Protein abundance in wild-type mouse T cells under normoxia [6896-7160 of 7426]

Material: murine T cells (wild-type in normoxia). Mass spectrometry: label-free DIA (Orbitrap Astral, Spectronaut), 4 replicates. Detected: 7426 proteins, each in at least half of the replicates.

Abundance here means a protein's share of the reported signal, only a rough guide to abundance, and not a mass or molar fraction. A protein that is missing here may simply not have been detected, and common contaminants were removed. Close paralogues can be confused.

rank	gene	protein_name	abundance (ppm)	detected_in
6896	Rnf135	E3 ubiquitin-protein ligase RNF135	2.7	4/4
6897	Mgmt	Methylated-DNA--protein-cysteine methyltransferase	2.7	3/4
6898	Clec12a	C-type lectin domain family 12 member A	2.7	4/4
6899	Abcg3	ATP-binding cassette sub-family G member 3	2.7	4/4
6900	Erf	ETS domain-containing transcription factor ERF	2.7	4/4
6901	Fam120c	Constitutive coactivator of PPAR-gamma-like protein 2	2.7	4/4
6902	Smpdl3b	Acid sphingomyelinase-like phosphodiesterase 3b	2.6	4/4
6903	C9orf72	Guanine nucleotide exchange factor C9orf72 homolog	2.6	4/4
6904	Nus1	Dehydrodolichyl diphosphate synthase complex subunit Nus1	2.6	4/4
6905	Tox	Thymocyte selection-associated high mobility group box protein TOX	2.6	4/4
6906	Dnajb2	DnaJ homolog subfamily B member 2	2.6	4/4
6907	Tmem62	Transmembrane protein 62	2.6	4/4
6908	Sema4c	Semaphorin-4C	2.6	3/4
6909	Znf639	Zinc finger protein 639	2.6	4/4
6910	Pet100	Protein PET100 homolog, mitochondrial	2.6	4/4
6911	Dgcr6	Protein DGCR6	2.6	4/4
6912	Bach1	Transcription regulator protein BACH1	2.6	4/4
6913	Uqcc5	Ubiquinol-cytochrome c reductase complex assembly factor 5	2.6	3/4
6914	Get1	Guided entry of tail-anchored proteins factor 1	2.6	4/4
6915	Tanc2	Protein TANC2	2.6	4/4
6916	Snapc1	snRNA-activating protein complex subunit 1	2.6	4/4
6917	Wars2	Tryptophan--tRNA ligase, mitochondrial	2.6	4/4
6918	Clcn4	H(+)/Cl(-) exchange transporter 4	2.6	4/4
6919	Cox7a2l	Cytochrome c oxidase subunit 7A2-like, mitochondrial	2.6	4/4
6920	Iqce	IQ domain-containing protein E	2.6	4/4
6921	Nt5e	5'-nucleotidase	2.6	4/4
6922	Tcp11l2	T-complex protein 11-like protein 2	2.6	4/4
6923	Gpr180	Integral membrane protein GPR180	2.6	4/4
6924	Ganc	Neutral alpha-glucosidase C	2.6	4/4
6925	Ctnnb1	Catenin beta-1	2.6	2/4
6926	Klhl7	Kelch-like protein 7	2.6	4/4
6927	Xpr1	Solute carrier family 53 member 1	2.6	4/4
6928	Fancb	Fanconi anemia group B protein homolog	2.6	4/4
6929	Pdss1	All trans-polyprenyl-diphosphate synthase PDSS1	2.6	4/4
6930	Usp32	Ubiquitin carboxyl-terminal hydrolase 32	2.6	4/4
6931	Gtpbp3	5-taurinomethyluridine-[tRNA] synthase subunit GTPB3, mitochondrial	2.6	4/4
6932	Nr4a3	Nuclear receptor subfamily 4 group A member 3	2.6	4/4
6933	Katnbl1	KATNB1-like protein 1	2.6	4/4
6934	Zbed3	Zinc finger BED domain-containing protein 3	2.6	4/4
6935	Slc23a2	Solute carrier family 23 member 2	2.6	4/4
6936	Mmadhc	Cobalamin trafficking protein CblD	2.6	3/4
6937	Rara	Retinoic acid receptor alpha	2.5	4/4
6938	Dcaf10	DDB1- and CUL4-associated factor 10	2.5	4/4
6939	Dmac2	Distal membrane-arm assembly complex protein 2	2.5	4/4
6940	Asnsd1	Asparagine synthetase domain-containing protein 1	2.5	4/4
6941	Pex10	Peroxisome biogenesis factor 10	2.5	4/4
6942	Etv3	ETS translocation variant 3	2.5	4/4
6943	Lmbrd2	G-protein coupled receptor-associated protein LMBRD2	2.5	4/4
6944	Vamp2	Vesicle-associated membrane protein 2	2.5	4/4
6945	Nfat5	Nuclear factor of activated T-cells 5	2.5	4/4
6946	Crls1	Cardiolipin synthase (CMP-forming)	2.5	4/4
6947	Bach2	Transcription regulator protein BACH2	2.5	4/4
6948	Gpam	Glycerol-3-phosphate acyltransferase 1, mitochondrial	2.5	4/4
6949	Tef	Thyrotroph embryonic factor	2.5	4/4
6950	Apc	Adenomatous polyposis coli protein	2.5	4/4
6951	Itpkc	Inositol-trisphosphate 3-kinase C	2.5	4/4
6952	Usp33	Ubiquitin carboxyl-terminal hydrolase 33	2.5	4/4
6953	Fam241a	Uncharacterized protein FAM241A	2.5	4/4
6954	Aph1a	Gamma-secretase subunit APH-1A	2.5	4/4
6955	Bdp1	Transcription factor TFIIIB component B'' homolog	2.5	4/4
6956	Ferry3	FERRY endosomal RAB5 effector complex subunit 3	2.5	4/4
6957	Gngt2	Guanine nucleotide-binding protein G(I)/G(S)/G(O) subunit gamma-T2	2.5	4/4
6958	Znf12	Zinc finger protein 12	2.5	4/4
6959	Atg13	Autophagy-related protein 13	2.5	4/4
6960	Pmm1	Phosphomannomutase 1	2.5	4/4
6961	Setd1b	Histone-lysine N-methyltransferase SETD1B	2.5	4/4
6962	Marchf6	E3 ubiquitin-protein ligase MARCHF6	2.5	4/4
6963	Crlf2	Cytokine receptor-like factor 2	2.5	4/4
6964	Adck2	Uncharacterized aarF domain-containing protein kinase 2	2.5	4/4
6965	Neil2	Endonuclease 8-like 2	2.5	4/4
6966	Skil	Ski-like protein	2.4	4/4
6967	Alkbh1	Nucleic acid dioxygenase ALKBH1	2.4	4/4
6968	Zbtb44	Zinc finger and BTB domain-containing protein 44	2.4	4/4
6969	Cdc7	Cell division cycle 7-related protein kinase	2.4	4/4
6970	St6galnac4	Alpha-N-acetyl-neuraminyl-2,3-beta-galactosyl-1,3-N-acetyl-galactosaminide alpha-2,6-sialyltransferase	2.4	4/4
6971	Smyd4	Protein-lysine N-methyltransferase SMYD4	2.4	4/4
6972	Usp37	Ubiquitin carboxyl-terminal hydrolase 37	2.4	4/4
6973	Ndfip2	NEDD4 family-interacting protein 2	2.4	4/4
6974	Ifng	Interferon gamma	2.4	4/4
6975	Tmem175	Endosomal/lysosomal proton channel TMEM175	2.4	4/4
6976	Gpr132	Probable G-protein coupled receptor 132	2.4	4/4
6977	Dnajc25	DnaJ homolog subfamily C member 25	2.4	3/4
6978	Hycc2	Hyccin 2	2.4	4/4
6979	Polr3h	DNA-directed RNA polymerase III subunit RPC8	2.4	4/4
6980	Il3ra	Interleukin-3 receptor subunit alpha	2.4	4/4
6981	Ybey	Endoribonuclease YbeY	2.4	4/4
6982	Akr1d1	Aldo-keto reductase family 1 member D1	2.4	2/4
6983	Neil3	Endonuclease 8-like 3	2.4	4/4
6984	Mterf3	Transcription termination factor 3, mitochondrial	2.4	4/4
6985	Ckap4	Cytoskeleton-associated protein 4	2.4	4/4
6986	Snx4	Sorting nexin-4	2.4	4/4
6987	Zkscan1	Zinc finger protein with KRAB and SCAN domains 1	2.4	4/4
6988	Ankle1	Ankyrin repeat and LEM domain-containing protein 1	2.4	3/4
6989	Alg10b	Dol-P-Glc:Glc(2)Man(9)GlcNAc(2)-PP-Dol alpha-1,2-glucosyltransferase	2.3	3/4
6990	Kctd20	BTB/POZ domain-containing protein KCTD20	2.3	4/4
6991	Srgap3	SLIT-ROBO Rho GTPase-activating protein 3	2.3	4/4
6992	Slc12a7	Solute carrier family 12 member 7	2.3	3/4
6993	Rab3ip	Rab-3A-interacting protein	2.3	4/4
6994	Pigp	Phosphatidylinositol N-acetylglucosaminyltransferase subunit P	2.3	4/4
6995	Dhrsx	Polyprenol dehydrogenase	2.3	4/4
6996	Nudt13	NAD(P)H pyrophosphatase NUDT13, mitochondrial	2.3	3/4
6997	Dcun1d2	DCN1-like protein 2	2.3	4/4
6998	Fchsd1	F-BAR and double SH3 domains protein 1	2.3	4/4
6999	Rhbdd2	Rhomboid domain-containing protein 2	2.3	3/4
7000	Ss18l2	SS18-like protein 2	2.3	4/4
7001	Siah1a	E3 ubiquitin-protein ligase SIAH1A	2.3	4/4
7002	Klhl28	Kelch-like protein 28	2.3	4/4
7003	Pigh	Phosphatidylinositol N-acetylglucosaminyltransferase subunit H	2.3	4/4
7004	Nphp3	Nephrocystin-3	2.3	4/4
7005	Znhit1	Zinc finger HIT domain-containing protein 1	2.3	4/4
7006	Bcorl1	BCL-6 corepressor-like protein 1	2.3	4/4
7007	Taf1d	TATA box-binding protein-associated factor RNA polymerase I subunit D	2.3	4/4
7008	Caskin2	Caskin-2	2.3	4/4
7009	Pign	GPI ethanolamine phosphate transferase 1	2.3	4/4
7010	Mknk2	MAP kinase-interacting serine/threonine-protein kinase 2	2.3	4/4
7011	Angel1	Protein angel homolog 1	2.3	4/4
7012	Zdhhc2	Palmitoyltransferase ZDHHC2	2.3	4/4
7013	Aldh5a1	Succinate-semialdehyde dehydrogenase, mitochondrial	2.3	4/4
7014	Glcci1	Glucocorticoid-induced transcript 1 protein	2.3	4/4
7015	Dip2a	Disco-interacting protein 2 homolog A	2.2	3/4
7016	Slc30a1	Proton-coupled zinc antiporter SLC30A1	2.2	3/4
7017	Msrb1	Methionine-R-sulfoxide reductase B1	2.2	4/4
7018	Hivep1	Zinc finger protein 40	2.2	4/4
7019	Sesn3	Sestrin-3	2.2	4/4
7020	Tdrkh	Tudor and KH domain-containing protein	2.2	4/4
7021	Kiaa0753	Protein moonraker	2.2	4/4
7022	Cenps	Centromere protein S	2.2	4/4
7023	Rnf170	E3 ubiquitin-protein ligase RNF170	2.2	4/4
7024	Slc12a6	Solute carrier family 12 member 6	2.2	4/4
7025	Nhej1	Non-homologous end-joining factor 1	2.2	4/4
7026	Tspan4	Tetraspanin-4	2.2	3/4
7027	B3glct	Beta-1,3-glucosyltransferase	2.2	4/4
7028	Tigd2	Tigger transposable element-derived protein 2	2.2	4/4
7029	Tmem219	Insulin-like growth factor-binding protein 3 receptor	2.2	4/4
7030	Smim8	Small integral membrane protein 8	2.2	4/4
7031	Palb2	Partner and localizer of BRCA2	2.2	4/4
7032	Klk8	Kallikrein-8	2.2	3/4
7033	Ggcx	Vitamin K-dependent gamma-carboxylase	2.2	3/4
7034	Myo10	Unconventional myosin-X	2.2	4/4
7035	Znf335	Zinc finger protein 335	2.2	4/4
7036	Zfp26	Zinc finger protein 26	2.2	4/4
7037	Trim13	E3 ubiquitin-protein ligase TRIM13	2.2	3/4
7038	Spp1	Osteopontin	2.2	4/4
7039	Pcbp3	Poly(rC)-binding protein 3	2.2	4/4
7040	Fam20a	Pseudokinase FAM20A	2.2	4/4
7041	Yod1	Ubiquitin thioesterase OTU1	2.2	4/4
7042	Prepl	Prolyl endopeptidase-like	2.2	4/4
7043	Fundc1	FUN14 domain-containing protein 1	2.2	3/4
7044	Ttc3	E3 ubiquitin-protein ligase TTC3	2.2	4/4
7045	Prkab2	5'-AMP-activated protein kinase subunit beta-2	2.1	4/4
7046	Cramp1	Protein cramped-like	2.1	4/4
7047	Ttc32	Tetratricopeptide repeat protein 32	2.1	4/4
7048	Znf513	Zinc finger protein 513	2.1	4/4
7049	Sorbs1	Sorbin and SH3 domain-containing protein 1	2.1	4/4
7050	Slc5a6	Sodium-dependent multivitamin transporter	2.1	4/4
7051	Piga	Phosphatidylinositol N-acetylglucosaminyltransferase subunit A	2.1	3/4
7052	Cep162	Centrosomal protein of 162 kDa	2.1	4/4
7053	Cebpzos	Protein CEBPZOS	2.1	3/4
7054	Cdk16	Cyclin-dependent kinase 16	2.1	4/4
7055	Gpsm1	G-protein-signaling modulator 1	2.1	4/4
7056	Tusc3	Dolichyl-diphosphooligosaccharide--protein glycosyltransferase subunit TUSC3	2.1	4/4
7057	Kif24	Kinesin-like protein KIF24	2.1	4/4
7058	Atrn	Attractin	2.1	4/4
7059	Spns1	Protein spinster homolog 1	2.1	4/4
7060	Ccdc91	Coiled-coil domain-containing protein 91	2.1	4/4
7061	Tcf12	Transcription factor 12	2.1	4/4
7062	Ston2	Stonin-2	2.1	4/4
7063	Panx1	Pannexin-1	2.1	4/4
7064	Ccser2	Serine-rich coiled-coil domain-containing protein 2	2.1	4/4
7065	Cep57l1	Centrosomal protein CEP57L1	2.1	4/4
7066	Polm	DNA-directed DNA/RNA polymerase mu	2.1	4/4
7067	Stk32c	Serine/threonine-protein kinase 32C	2.1	4/4
7068	Pals1	Protein PALS1	2.1	4/4
7069	Otub2	Ubiquitin thioesterase OTUB2	2	4/4
7070	Gpr68	G-protein coupled receptor 68	2	4/4
7071	Btla	B- and T-lymphocyte attenuator	2	4/4
7072	Arel1	Apoptosis-resistant E3 ubiquitin protein ligase 1	2	4/4
7073	E2f3	Transcription factor E2F3	2	4/4
7074	Pgap2	Acyltransferase PGAP2	2	3/4
7075	Entpd7	Ectonucleoside triphosphate diphosphohydrolase 7	2	4/4
7076	S100a1	Protein S100-A1	2	4/4
7077	Alg12	Dol-P-Man:Man(7)GlcNAc(2)-PP-Dol alpha-1,6-mannosyltransferase	2	4/4
7078	Gpsm2	G-protein-signaling modulator 2	2	4/4
7079	Ppard	Peroxisome proliferator-activated receptor delta	2	4/4
7080	Cdc6	Cell division control protein 6 homolog	2	4/4
7081	Msl3	MSL complex subunit 3	2	4/4
7082	Rap1gap2	Rap1 GTPase-activating protein 2	2	4/4
7083	Mthfr	Methylenetetrahydrofolate reductase (NADPH)	2	4/4
7084	Sirt3	NAD-dependent protein deacetylase sirtuin-3	2	4/4
7085	Zfp64	Zinc finger protein 64	2	4/4
7086	Tnfsf10	Tumor necrosis factor ligand superfamily member 10	2	4/4
7087	Trim36	E3 ubiquitin-protein ligase Trim36	2	4/4
7088	Abca7	ATP-binding cassette sub-family A member 7	2	4/4
7089	Ccnq	Cyclin-Q	2	4/4
7090	Dcaf12	DDB1- and CUL4-associated factor 12	2	4/4
7091	Pcnx3	Pecanex-like protein 3	2	3/4
7092	Tm2d3	TM2 domain-containing protein 3	2	4/4
7093	Tab3	TGF-beta-activated kinase 1 and MAP3K7-binding protein 3	2	4/4
7094	Trim44	Tripartite motif-containing protein 44	2	4/4
7095	Slc35a1	CMP-sialic acid transporter	2	4/4
7096	Ly6g5b	Lymphocyte antigen 6 complex locus protein G5b	2	4/4
7097	Slc39a4	Zinc transporter ZIP4	2	4/4
7098	Bfar	Bifunctional apoptosis regulator	2	4/4
7099	Fam234a	Protein FAM234A	2	4/4
7100	Mark4	MAP/microtubule affinity-regulating kinase 4	2	4/4
7101	Ggt7	Glutathione hydrolase 7	2	4/4
7102	Sfmbt1	Scm-like with four MBT domains protein 1	1.9	4/4
7103	Rell1	RELT-like protein 1	1.9	4/4
7104	Rcor2	REST corepressor 2	1.9	4/4
7105	Fam234b	Protein FAM234B	1.9	3/4
7106	Cep44	Centrosomal protein of 44 kDa	1.9	4/4
7107	Rad51d	DNA repair protein RAD51 homolog 4	1.9	4/4
7108	Abcb10	ATP-binding cassette sub-family B member 10, mitochondrial	1.9	3/4
7109	Atf3	Cyclic AMP-dependent transcription factor ATF-3	1.9	4/4
7110	Cxcr4	C-X-C chemokine receptor type 4	1.9	4/4
7111	Slc35c2	Solute carrier family 35 member C2	1.9	4/4
7112	Zranb3	DNA annealing helicase and endonuclease ZRANB3	1.9	4/4
7113	Amd2/Amd1	S-adenosylmethionine decarboxylase proenzyme 2	1.9	4/4
7114	Sipa1l3	Signal-induced proliferation-associated 1-like protein 3	1.9	4/4
7115	Spata6	Spermatogenesis-associated protein 6	1.9	4/4
7116	Rgs1	Regulator of G-protein signaling 1	1.9	4/4
7117	Chst11	Carbohydrate sulfotransferase 11	1.9	4/4
7118	Cox18	Cytochrome c oxidase assembly protein COX18, mitochondrial	1.9	4/4
7119	Tmem177	Transmembrane protein 177	1.9	4/4
7120	Calhm2	Calcium homeostasis modulator protein 2	1.9	3/4
7121	Gorasp1	Golgi reassembly-stacking protein 1	1.9	4/4
7122	Itgb3bp	Centromere protein R	1.9	4/4
7123	Cox6b2	Cytochrome c oxidase subunit 6B2	1.9	4/4
7124	Saysd1	SAYSvFN domain-containing protein 1	1.9	4/4
7125	Gmcl1	Germ cell-less protein-like 1	1.9	4/4
7126	Kcnn4	Intermediate conductance calcium-activated potassium channel protein 4	1.9	4/4
7127	Stc2	Stanniocalcin-2	1.9	3/4
7128	Tmem94	Transmembrane protein 94	1.9	3/4
7129	Hace1	E3 ubiquitin-protein ligase HACE1	1.9	4/4
7130	Myh14	Myosin-14	1.9	4/4
7131	Slc25a51	Mitochondrial nicotinamide adenine dinucleotide transporter SLC25A51	1.9	4/4
7132	Rab28	Ras-related protein Rab-28	1.9	4/4
7133	Nprl2	GATOR1 complex protein NPRL2	1.8	4/4
7134	Pptc7	Protein phosphatase PTC7 homolog	1.8	4/4
7135	Map3k11	Mitogen-activated protein kinase kinase kinase 11	1.8	4/4
7136	Usp40	Ubiquitin carboxyl-terminal hydrolase 40	1.8	4/4
7137	Pnkd	Probable thioesterase PNKD	1.8	4/4
7138	Chd5	Chromodomain-helicase-DNA-binding protein 5	1.8	4/4
7139	Arl13b	ADP-ribosylation factor-like protein 13B	1.8	4/4
7140	Sdccag8	Serologically defined colon cancer antigen 8 homolog	1.8	4/4
7141	Taf13	Transcription initiation factor TFIID subunit 13	1.8	4/4
7142	Mrm2	rRNA methyltransferase 2, mitochondrial	1.8	4/4
7143	Miga1	Mitoguardin 1	1.8	4/4
7144	Irak2	Interleukin-1 receptor-associated kinase-like 2	1.8	4/4
7145	Dtx2	Probable E3 ubiquitin-protein ligase DTX2	1.8	4/4
7146	Relt	Tumor necrosis factor receptor superfamily member 19L	1.8	4/4
7147	Mcub	Calcium uniporter regulatory subunit MCUb, mitochondrial	1.8	4/4
7148	Slc25a19	Mitochondrial thiamine pyrophosphate carrier	1.8	4/4
7149	Tmem260	Protein O-mannosyl-transferase TMEM260	1.8	4/4
7150	Arl15	ADP-ribosylation factor-like protein 15	1.8	3/4
7151	Dnajc14	DnaJ homolog subfamily C member 14	1.8	4/4
7152	Q9CWB7	Glutaredoxin-like protein C5orf63 homolog	1.8	4/4
7153	Simc1	SUMO-interacting motif-containing protein 1	1.8	4/4
7154	Fam117a	Protein FAM117A	1.8	4/4
7155	Trps1	Zinc finger transcription factor Trps1	1.8	4/4
7156	Mcm8	DNA helicase MCM8	1.8	4/4
7157	Ccdc71	Coiled-coil domain-containing protein 71	1.8	4/4
7158	Slc44a1	Choline transporter-like protein 1	1.8	3/4
7159	Rasal1	RasGAP-activating-like protein 1	1.8	4/4
7160	Capn15	Calpain-15	1.8	4/4